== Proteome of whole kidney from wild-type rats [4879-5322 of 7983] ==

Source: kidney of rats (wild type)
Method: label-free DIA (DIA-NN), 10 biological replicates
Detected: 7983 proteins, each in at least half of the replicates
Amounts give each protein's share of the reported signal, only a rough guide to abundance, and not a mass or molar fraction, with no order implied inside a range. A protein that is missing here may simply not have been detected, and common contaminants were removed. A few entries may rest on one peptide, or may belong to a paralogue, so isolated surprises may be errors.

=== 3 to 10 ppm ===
A0A096MJR6
Aaas
AABR07049918.1
Aasdhppt
Abcb11
Abcc2
Abhd17b
Ablim3
Acacb
Acox2
Actr8
Adcy6
Adgrf5
Adh6
Adnp
Afm
Ahsa2
Aifm2
Akap10
Akap13
Akap17a
Aldh18a1
Aldh1a7
Aldoart2
Anapc1
Angptl3
Ankrd17
Ankrd46
Anks6
Antkmt
Anxa10
Apof
Appl2
Aptx
Aqp4
Arhgef10
Arhgef11
Arhgef17
Arid1b
Arl5a
Arl6ip4
Asah2
Atg5
Atp11b
Atp23
Aven
B3gat3
Baat
Bcar1
Bccip
Bicc1
Bmp2k
Bmpr2
Borcs7
Brd3
C10h5orf15
C2cd2
C8b
Camsap2
Cand2
Cant1
Capn5
Casp7
Ccdc28a
Ccn3
Ccser2
Cdc23
Cdc37l1
Cdc42ep4
Cdk4
Celf2
Cep170b
Cep85
Champ1
Chia
Chmp7
Chtopl1
Chuk
Cic
Clcc1
Clcn7
Cnot10
Cnot9
Cog8
Commd6
Cops7b
Cpm
Cpne7
Cpsf2
Cpsf3
Cptp
Crabp1
Cracdl
Crbn
Creg1
Creld1
Crnkl1
Crppa
Cst6
Ctnnal1
Ctps1
Cttnbp2nl
Cxhxorf38
Cybb
Cyp24a1
Cyp4b1
Cyp51a1
Cystm1
Dcaf13
Dcun1d5
Degs1
Dennd3
Dennd6a
Dgkq
Dhx32
Dipk2a
Dnah7
Dnajc21
Dnajc28
Dnajc30
Dnajc6
Dnase1l1
Dock6
Dpagt1
Dpp9
Efemp1
Egln1
Eif1ad
Enpp4
Entpd2
Ephb4
Epn2
Erbb2
Evl
Exosc4
F12
F13a1
F1LU03
F1MAS3
Fam114a1
Fam219b
Fam83h
Fbxl15
Fbxo30
Fbxo4
Fbxw17
Fcgr3a
Fdft1
Fgd3
Fmnl2
Focad
G3V9J1
Gabpa
Gale
Gatad2a
Gcc1
Gfod2
Ggps1
Gid8
Gmpr
Gnb4
Gng13
Gorasp1
Gpr137b
Gprin3
Gramd4
Gtpbp4
H1-9
H1f10
Hacd3
Hck
Hdac2
Hectd4
Hmgcs1
Hnf1a
Ifit3
Igf1
Igsf11
Ikbkb
Inpp5j
Ints9
Ireb2
Isca1
Itgax
Itgb6
Kank4
Kcnt1
Kif16b
Klhl9
Klkb1
Kpna2
Kpna5
Lct
Ldah
Lemd3
Limd2
Lipt2
Llgl1
Lnpk
LOC100911356
LOC100911674
Lrch3
Lyrm1
Lyrm2
Lyrm9
M0R7I5
M0RDY2
Manbal
Map3k11
Map4k3
Marchf5
Mb
Mb21d2
Mblac2
Med22
Megf9
Metap1d
Mettl16
Mettl3
Mettl9
Mgat5
Micu1
Mier1
Mios
Misp
Mocs1
Mospd2
Mrpl23
Mrpl34
Mta3
Mtmr10
Mtrf1
Mul1
Mvb12a
Mvd
Mx3
Myl11
Myo19
Myo1f
Myo5a
Naa20
Nadsyn1
Nadsyn1
Naglu
Naprt
Nbr1
Ncs1
Nelfa
Nfyc
Nob1
Nol6
Nop2
Npm3
Npr1
Nr2f2
Nrf1
Nrm
Nrp1
Nsdhl
Ntan1
Ntn1
Nudt15
Nudt7
Nup160
Nup214
Nxf1
Ogt
Osbpl3
Ostm1
Pacc1
Pank1
Parn
Parp16
Pax8
Pcdh1
Pdcl
Pde1a
Pde2a
Pde4dip
Pdf
Pdk1
Pex12
Pex3
Pfn3
Pggt1b
Phax
Pi4k2b
Pigo
Pigt
Pik3r3
Pip4p1
Pip4p2
Pkig
Pla2g15
Pla2g4a
Plekha1
Pnkd
Pogz
Polr2j
Ppcdc
Ppfia4
Ppp4r3b
Ppwd1
Prkcq
Prkd2
Prorp
Pros1
Prp4k
Prr15
Prrc2b
Psme3ip1
Psmg3
Ptbp2
Ptk7
Ptpn1
Pus1
Q6MG12 Uncharacterized protein C6orf136 homolog
Rab12
Rab3a
Rab43
Rabep1
Rabl2
Ranbp10
Rasa1
Rbfa
Rchy1
Reck
RGD1309362
Ripk1
Rmnd5a
Rnf170
Rnf20
Rnf31
Rnf7
Rpa2
Rrs1
RT1-CE4
RT1-DMa
Rtf1
Rup2l1
Sbf1
Sdsl
Sec14l2
Sel1l
Selenoh
Septin6
Sergef
Serinc3
Serpind1
Sft2d3
Sftpb
Sh3bp1
Sh3d19
Shb
Sidt2
Sin3a
Slc25a40
Slc26a4
Slc2a4
Slc30a6
Slc35e1
Slc38a10
Slc4a1ap
Slc52a2
Slco2a1
Smad4
Smarcc1
Smim8
Smndc1
Sms
Snrnp27
Snx30
Sostdc1
Sp110
Spn
Sptlc1
Srek1
Srp9
Stard7
Stard9
Steap3
Stn1
Sun1
Svil
Svip
Synpo2
Tab1
Taok1
Tbc1d22a
Tbc1d8b
Tcf25
Tex2
Tgfbrap1
Tle3
Tmem106a
Tmem165
Tmem186
Tmem38b
Tmem41b
Tprg1l
Tprn
Tra2a
Trappc10
Trappc6a
Trio
Trip10
Trmt2a
Trmt61a
Tsc22d4
Tsen34
Tspan14
Ttc39c
Ttc4
Ttc7a
Tusc3
Txndc15
Ubac1
Uck2
Uevld
Unc5cl
Upf3b
Use1
Usp25
Usp6nl
Vezf1
Vps37c
Vrk3
Wdr35
Wdr72
Wls
Wtap
Xrcc1
Ythdf2
Zbtb7a
Zc3h14
Zcchc8
Zdhhc13
Zfand6
Zfp330
Zfp512
Zfyve21
Zhx1
Zmiz2
Znf830